== LMAN2L, VIP36-like protein in Homo sapiens (entries 1 to 274 of 548) ==

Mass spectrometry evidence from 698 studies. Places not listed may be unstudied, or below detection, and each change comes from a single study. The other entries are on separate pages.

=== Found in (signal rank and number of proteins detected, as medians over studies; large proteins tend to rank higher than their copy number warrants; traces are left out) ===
high-grade glioma: no. 220 of 2300 (1 study)
iPSC-derived cardioids: no. 720 of 4600 (1 study)
IMR-32 cells: no. 600 of 3200 (1 study)
myotubes: no. 900 of 4800 (1 study)
temporal artery: no. 900 of 4200 (1 study)
1411H cells: no. 650 of 2100 (1 study)
neural stem cells: no. 1400 of 8400 (2 studies, 1100 to 1600)
KYSE-270 cells: no. 1500 of 8300 (1 study)
OECM-1 cells: no. 1300 of 6700 (1 study)
BJ fibroblasts: no. 830 of 2500 (1 study)
D283 Med cells: no. 1600 of 9600 (1 study)
3D bone model: no. 990 of 3300 (1 study)
bile duct: no. 1200 of 4600 (1 study)
blood: no. 1000 of 3400 (1 study)
skin tumor: no. 1500 of 6500 (1 study)
endometrium: no. 1200 of 4000 (1 study)
MO3.13 cells: no. 1100 of 3200 (1 study)
OV231 cells: no. 1600 of 7200 (1 study)
differentiated neural progenitor cells: no. 1500 of 5900 (1 study)
mammary xenograft tumor (Homo sapiens with Mus musculus): no. 1800 of 8100 (1 study)
PEO1 cells: no. 1600 of 6300 (1 study)
Purkinje cells: no. 1200 of 3400 (1 study)
Calu-3 cells: no. 1800 of 7400 (2 studies, 1700 to 1900)
placenta barrier model: no. 1800 of 7000 (1 study)
coronary artery endothelial cells: no. 1500 of 4800 (2 studies, 710 to 2200)
KM12C cells: no. 1800 of 6800 (1 study)
RH36 cells: no. 1400 of 4300 (1 study)
dentate gyrus: no. 1500 of 4900 (1 study)
SU.86.86 cells: no. 1900 of 7900 (1 study)
blood outgrowth endothelial cells: no. 2100 of 8300 (1 study)
Calu-3 cells (Homo sapiens with Severe acute respiratory syndrome coronavirus 2): no. 2000 of 7400 (4 studies, 1700 to 2900)
GP2d cells: no. 2000 of 6700 (1 study)
granulosa cells: no. 1600 of 4600 (1 study)
cardiac microtissue: no. 1400 of 3300 (1 study)
proximal tubular epithelial cells: no. 1900 of 6400 (1 study)
iPSC-derived astrocytes: no. 2000 of 6800 (4 studies, 890 to 2800)
iPSC-derived cardiomyocytes: no. 1900 of 6000 (7 studies, 1500 to 2200)
BT-20 cells: no. 1900 of 6000 (2 studies, 1700 to 2000)
N/TERT-1 keratinocytes: no. 2000 of 6900 (1 study)
SK-MEL-28 cells: no. 2500 of 11000 (1 study)
MEL202 R625G-DEG cells: no. 2200 of 7900 (1 study)
HFFF2 cells: no. 2000 of 6700 (1 study)
iPSC-derived retinal pigment epithelium: no. 2200 of 7600 (1 study)
fibroblasts: no. 2000 of 6800 (5 studies, 1600 to 4700)
occipital artery: no. 1600 of 4200 (1 study)
iPSC-derived endothelial cells: no. 2100 of 6700 (1 study)
medulloblastoma tumor: no. 2300 of 8300 (1 study)
liver endothelial cells: no. 2300 of 8400 (1 study)
osteosarcoma cells: no. 2100 of 7100 (1 study)
cardiac endothelial cells: no. 2300 of 8400 (1 study)
retinal pigment epithelium: no. 2200 of 7100 (1 study)
pancreatic stellate cells: no. 1700 of 4200 (1 study)
pancreatic duct-like organoids: no. 1700 of 4200 (1 study)
craniopharyngioma: no. 1500 of 3600 (1 study)
HepG2 cells: no. 2100 of 6700 (17 studies, middle half 1800 to 2700)
1321N1 cells: no. 2700 of 11000 (1 study)
iPSC-derived midbrain dopaminergic neurons: no. 2100 of 6800 (2 studies, 1600 to 2700)
PC-3 cells: no. 2100 of 6400 (9 studies, middle half 2000 to 2700)
ARPE-19 cells: no. 2100 of 6600 (2 studies, 1900 to 2400)
iPSC-derived cardiac cells: no. 2200 of 6800 (1 study)
induced hepatocytes: no. 2000 of 5900 (1 study)
2-cell embryo: no. 2100 of 6100 (1 study)
KM12SM cells: no. 2200 of 6700 (1 study)
neural progenitor cells: no. 2300 of 7300 (3 studies, 2200 to 2800)
NCI-H23 cells: no. 2100 of 6100 (2 studies, 1800 to 2400)
SaOS-2 cells: no. 2200 of 7000 (1 study)
kidney: no. 1800 of 4500 (3 studies, 1600 to 2100)
SNU-387 cells: no. 2200 of 6300 (2 studies, 1500 to 2800)
IMR-90 cells: no. 2300 of 7500 (1 study)
EA.hy926 cells: no. 2400 of 7900 (2 studies, 1400 to 3400)
A673 cells: no. 2100 of 5900 (2 studies, 1900 to 2200)
cancer cell lines: no. 2300 of 6600 (1 study)
SK-HEP-1 cells: no. 1700 of 3600 (1 study)
endothelial colony forming cells: no. 2600 of 8300 (1 study)
MKN45 cells: no. 1400 of 2400 (1 study)
OVCAR-3 cells: no. 2600 of 8700 (2 studies, 1400 to 3900)
stem cell-derived cardiomyocyte aggregates: no. 1800 of 4000 (1 study)
HFE145 cells: no. 1400 of 2400 (1 study)
medulloblastoma: no. 2500 of 7700 (2 studies, 2300 to 2800)
germinal vesicle oocytes: no. 2200 of 6000 (1 study)
astrocytes (Homo sapiens with Human immunodeficiency virus 1 with Severe acute respiratory syndrome coronavirus 2): no. 2100 of 5600 (1 study)
hepatic stellate cells: no. 2300 of 6400 (1 study)
iPSC-derived neural cells: no. 2600 of 8300 (1 study)
kidney endothelial cells: no. 2700 of 8500 (1 study)
lung endothelial cells: no. 2700 of 8500 (1 study)
brain organoids (Homo sapiens with Oropouche virus): no. 2100 of 5200 (1 study)
dermal fibroblasts: no. 2200 of 5700 (9 studies, middle half 2000 to 2400)
anterior lens capsule: no. 2100 of 5500 (1 study)
cancer-associated fibroblasts: no. 2400 of 6700 (2 studies, 2200 to 2500)
astrocytes (Homo sapiens with Severe acute respiratory syndrome coronavirus 2): no. 2200 of 5600 (1 study)
osteoblasts: no. 2500 of 7100 (1 study)
cerebral organoids: no. 2300 of 6100 (6 studies, 980 to 3000)
lung tumor: no. 2400 of 6600 (3 studies, 2000 to 3000)
RD cells: no. 2600 of 7700 (2 studies, 2500 to 2700)
HSMM-C3 cells: no. 1900 of 4100 (1 study)
iPSC-derived neuronal cells: no. 2600 of 7600 (1 study)
trophectoderm-like cells: no. 2800 of 8600 (1 study)
astrocytes: no. 2100 of 4800 (2 studies, 2000 to 2100)
lentoid bodies: no. 2800 of 8700 (1 study)
KURAMOCHI cells: no. 2200 of 5100 (1 study)
ReN-derived astrocytes: no. 1500 of 2300 (1 study)
Huh7 cells: no. 2600 of 7300 (10 studies, middle half 2000 to 2900)
HEK293A cells: no. 2000 of 4400 (1 study)
HMC3 cells: no. 2700 of 8100 (2 studies, 2000 to 3500)
cardiac organoids: no. 2200 of 5200 (2 studies, 1700 to 2700)
AC16 cells: no. 2500 of 6500 (2 studies, 1900 to 3000)
NCH82 cells: no. 1600 of 2600 (1 study)
TT cells: no. 2800 of 8100 (1 study)
synovial membrane: no. 2600 of 7000 (1 study)
myocardium: no. 2400 of 6000 (1 study)
aortic endothelial cells: no. 2900 of 8600 (1 study)
muscle-tendon tissue: no. 1700 of 3000 (1 study)
Hep3B2.1-7 cells: no. 2500 of 6600 (1 study)
A431 cells: no. 2800 of 7900 (3 studies, 2600 to 3300)
SCaBER cells: no. 2300 of 5400 (1 study)
skin fibroblasts: no. 2400 of 5700 (3 studies, 1800 to 3600)
bladder cancer cell lines: no. 2200 of 4900 (1 study)
umbilical vein endothelial cells: no. 2400 of 5900 (3 studies, 120 to 2600)
limbal epithelial stem cells: no. 2000 of 4100 (1 study)
HT-29 cells: no. 2900 of 8300 (4 studies, 2500 to 4500)
MEG-01 cells: no. 2700 of 7300 (2 studies, 2100 to 3400)
macrophages: no. 1900 of 3600 (2 studies, 1200 to 2600)
kidney tubular epithelial cells: no. 3100 of 9200 (1 study)
H1299 cells: no. 2500 of 5900 (2 studies, 1700 to 3300)
SW480 cells: no. 2800 of 7400 (6 studies, 1900 to 3200)
KM12 cells: no. 2600 of 6700 (1 study)
neurons: no. 2500 of 5800 (1 study)
NCI-H1975 cells: no. 2900 of 7900 (1 study)
COR-L24 cells: no. 3000 of 8500 (1 study)
LM2 cells: no. 2800 of 7400 (1 study)
Hs 578T cells: no. 2500 of 5800 (1 study)
brain endothelial cells: no. 3000 of 8500 (1 study)
iris: no. 1700 of 2800 (1 study)
brain microvascular endothelial cells: no. 2300 of 4900 (5 studies, 2000 to 2500)
SNU-423 cells: no. 2600 of 6600 (1 study)
mesangial cells: no. 2700 of 6800 (1 study)
frontal lobe: no. 1800 of 3000 (1 study)
right atrial appendage: no. 2100 of 3900 (1 study)
prostate cancer organoids: no. 2800 of 7100 (1 study)
induced pluripotent stem cells: no. 2900 of 7700 (13 studies, middle half 2600 to 3700)
LPS141 cells: no. 2700 of 6600 (1 study)
Flp-In T-REx 293 cells: no. 3000 of 8300 (1 study)
breast tumor: no. 2200 of 4600 (3 studies, 2200 to 4400)
AML blasts: no. 2500 of 5800 (2 studies, 1700 to 3300)
ovarian clear cell carcinoma cells: no. 2600 of 6100 (1 study)
cortical organoids: no. 2300 of 4900 (4 studies, 1800 to 3100)
HUVEC: no. 2700 of 6500 (5 studies, 2300 to 3600)
RD cells (Homo sapiens with Enterovirus A71): no. 1700 of 2600 (1 study)
adrenal gland: no. 2800 of 6900 (2 studies, 1700 to 3900)
BT12 cells: no. 1600 of 2400 (1 study)
kidney organoids: no. 2200 of 4200 (1 study)
NUGC-4 cells: no. 1600 of 2300 (1 study)
differentiated neurons: no. 1900 of 3200 (1 study)
Merkel cell carcinoma xenograft tumor (Homo sapiens with Mus musculus): no. 3500 of 11000 (1 study)
iPSC-derived neurons: no. 2900 of 7500 (4 studies, 2400 to 3700)
MCF7 cells: no. 2700 of 6600 (15 studies, middle half 2500 to 3300)
liver spheroids: no. 2600 of 5900 (1 study)
MFM223 and MDA-MB-231 cells: no. 2800 of 6900 (1 study)
valve interstitial cells: no. 2900 of 7600 (1 study)
U2OS cells: no. 2700 of 6400 (15 studies, middle half 2200 to 3300)
JHOC-5 cells: no. 2800 of 6900 (2 studies, 2600 to 3000)
OVCAR-8 cells: no. 2700 of 6300 (2 studies, 2600 to 2800)
glioblastoma primary cells: no. 1900 of 3200 (1 study)
pericytes: no. 2700 of 6500 (1 study)
iPSC-derived macrophages: no. 2700 of 6400 (2 studies, 2200 to 3300)
LX-2 cells: no. 2900 of 7300 (2 studies, 1900 to 3900)
left ventricle: no. 2500 of 5300 (4 studies, 2300 to 2700)
iPSC-derived astrocytes (Homo sapiens with JC polyomavirus): no. 3000 of 7600 (1 study)
skeletal muscle: no. 2200 of 4200 (3 studies, 2000 to 2300)
pancreatic cancer cells: no. 2700 of 6300 (3 studies, 1900 to 4300)
RCC4 cells: no. 2700 of 6300 (1 study)
cultured adipocytes: no. 2700 of 6000 (1 study)
double-positive cells: no. 2600 of 5800 (1 study)
A549 cells (Homo sapiens with Simian adenovirus Y25 with Severe acute respiratory syndrome coronavirus 2): no. 2800 of 6400 (1 study)
neuroepithelial stem cells: no. 2000 of 3200 (1 study)
THP-1 macrophages: no. 2500 of 5200 (6 studies, 1600 to 4900)
T24 cells: no. 3100 of 7700 (2 studies, 2900 to 3200)
left ventricle myocardium: no. 1800 of 2700 (1 study)
primary hepatocytes: no. 2600 of 5400 (2 studies, 2100 to 3100)
U-937 cells: no. 2600 of 5500 (2 studies, 1700 to 3500)
cervical squamous cell carcinoma cells: no. 2800 of 6300 (1 study)
QBI-293 cells: no. 2900 of 7000 (1 study)
H460 cells: no. 2900 of 6500 (1 study)
leukemic stem/progenitor cells: no. 3100 of 7800 (1 study)
LS180 cells: no. 3700 of 11000 (1 study)
iPSC-derived cortical neurons: no. 2600 of 5500 (2 studies, 2400 to 2800)
NCI-H660 cells: no. 3500 of 9500 (1 study)
BT-549 cells: no. 3000 of 7000 (3 studies, 2000 to 3500)
SF188 cells: no. 1900 of 2800 (1 study)
A549 cells (Homo sapiens with Influenza A virus): no. 3000 of 7100 (4 studies, 2700 to 3100)
hepatocytes: no. 2500 of 4800 (4 studies, 2100 to 2700)
MM.1S cells: no. 3000 of 6800 (3 studies, 2700 to 3100)
BLM cells: no. 3200 of 7700 (1 study)
mesenchymal stem cells: no. 1900 of 2700 (1 study)
Caco-2 cells: no. 2600 of 5200 (3 studies, 1300 to 2600)
MIA PaCa-2 cells: no. 2800 of 6100 (7 studies, 2100 to 3400)
MDA-MB-231 cells: no. 2800 of 5900 (18 studies, middle half 2400 to 3400)
cultured cancer cells: no. 3300 of 8300 (1 study)
heart: no. 2400 of 4200 (1 study)
HEK293T cells: no. 3100 of 7000 (23 studies, middle half 2600 to 3500)
LGG275 astrocytoma cells: no. 2700 of 5300 (1 study)
Huh7 cells (Homo sapiens with SARS coronavirus): no. 2900 of 6500 (1 study)
HCC1937 cells: no. 2300 of 4100 (1 study)
pluripotent stem cells: no. 2800 of 5600 (1 study)
interventricular septum: no. 2700 of 5400 (1 study)
induced neurons: no. 3200 of 7600 (3 studies, 2700 to 3200)
A549-hACE2 cells (Homo sapiens with Severe acute respiratory syndrome coronavirus 2): no. 3000 of 6700 (1 study)
mobilized peripheral blood CD34+ cells: no. 3400 of 8300 (1 study)
T47D cells: no. 2900 of 5900 (3 studies, 1700 to 3100)
A549-hACE2 cells: no. 3100 of 6700 (1 study)
stem cell-derived cerebral organoids: no. 2800 of 5600 (1 study)
iPSC-derived myoblasts: no. 2800 of 5700 (1 study)
DLD-1 cells: no. 3500 of 8900 (3 studies, 3100 to 4300)
pancreatic neuroendocrine neoplasm: no. 3100 of 7000 (1 study)
carotid atherosclerotic plaque: no. 2500 of 4400 (1 study)
NIH:OVCAR-3 cells: no. 2600 of 4900 (1 study)
cytotrophoblast progenitor cells: no. 2000 of 2900 (1 study)
HaCaT cells: no. 3600 of 9000 (2 studies, 3100 to 4100)
U-87 MG cells: no. 3200 of 7400 (3 studies, 1700 to 3700)
A549 cells: no. 3000 of 6300 (20 studies, middle half 2800 to 3500)
NCI-H838 cells: no. 2100 of 3100 (1 study)
bone marrow mesenchymal stem cells: no. 3200 of 7100 (1 study)
meninges: no. 2100 of 3100 (1 study)
cardiac fibroblasts: no. 2400 of 3900 (1 study)
pancreas: no. 3000 of 6200 (3 studies, 1400 to 3400)
293T cells: no. 3300 of 7600 (1 study)
Caco-2 cells (Homo sapiens with Severe acute respiratory syndrome coronavirus 2): no. 2800 of 5200 (3 studies, 2700 to 2800)
keratinocytes: no. 2400 of 4000 (1 study)
iPSC-derived dopaminergic neurons: no. 3600 of 8800 (1 study)
PNT1A cells: no. 2800 of 5300 (1 study)
teratoma: no. 2200 of 3400 (1 study)
kidney tubulointerstitium: no. 3200 of 6800 (1 study)
cerebellum: no. 2400 of 3800 (3 studies, 820 to 2500)
DKFZ-BT66 cells: no. 2900 of 5700 (1 study)
femoral artery: no. 2300 of 3600 (1 study)
blood platelets: no. 2500 of 4100 (1 study)
THP-1 cells: no. 3000 of 6100 (8 studies, middle half 2700 to 3600)
HEK293 cells: no. 3300 of 7100 (31 studies, middle half 2500 to 3600)
dermal microvascular endothelial cells: no. 3200 of 6700 (2 studies, 2100 to 4200)
skeletal muscle fibers: no. 2200 of 3200 (1 study)
HAP1 cells: no. 3300 of 7200 (8 studies, middle half 2300 to 3800)
AML cells: no. 3000 of 6000 (3 studies, 3000 to 3100)
293T cells (Homo sapiens with Severe acute respiratory syndrome coronavirus 2): no. 3400 of 7600 (1 study)
NCI-H2030 cells: no. 2900 of 5600 (2 studies, 2700 to 3100)
diffuse intrinsic pontine glioma cells: no. 2400 of 3800 (1 study)
C-28/I2 cells: no. 2400 of 3800 (1 study)
liver metastasis: no. 3300 of 7000 (1 study)
giant cell tumor of bone cells: no. 3300 of 7000 (1 study)
NCI-H1568 cells: no. 3300 of 7200 (1 study)
pericytes (Homo sapiens with Human immunodeficiency virus 1 with Severe acute respiratory syndrome coronavirus 2): no. 3200 of 6500 (1 study)
patient-derived glioblastoma cells: no. 2500 of 4100 (1 study)
CaOV3 cells: no. 2800 of 5000 (1 study)
pancreatic islets: no. 3000 of 5800 (2 studies, 2600 to 3300)
NB1 cells: no. 3600 of 8300 (2 studies, 2800 to 4400)
intestinal organoid monolayers (Homo sapiens with microbial community): no. 3100 of 6300 (1 study)
peripheral blood leukemia cells: no. 3000 of 5700 (2 studies, 2500 to 3500)
HMy2.C1R cells: no. 3500 of 7700 (1 study)
cerebral cortex: no. 3100 of 6100 (2 studies, 3000 to 3200)
midbrain organoids: no. 3200 of 6300 (1 study)
oral squamous cell carcinoma: no. 2700 of 4600 (1 study)
EBC-1 cells: no. 3400 of 7100 (1 study)
colorectal tumor: no. 4000 of 10000 (1 study)
lung: no. 3700 of 8800 (3 studies, 2400 to 5700)
HepAD38 cells: no. 2600 of 4400 (1 study)
iPSC-derived podocytes: no. 2300 of 3400 (1 study)
skin organoid epidermis: no. 3400 of 7100 (1 study)
pericytes (Homo sapiens with Severe acute respiratory syndrome coronavirus 2): no. 3200 of 6500 (1 study)
Tig120 fibroblasts: no. 2400 of 3500 (1 study)
T-ALL cells: no. 3500 of 7500 (1 study)
colon goblet cells: no. 3300 of 6800 (1 study)
gastric cancer cell lines: no. 3500 of 7500 (1 study)
SH-SY5Y cells: no. 3600 of 8000 (8 studies, middle half 3500 to 4000)
organotypic epidermis: no. 3300 of 6700 (1 study)
HEL cells: no. 3000 of 5500 (1 study)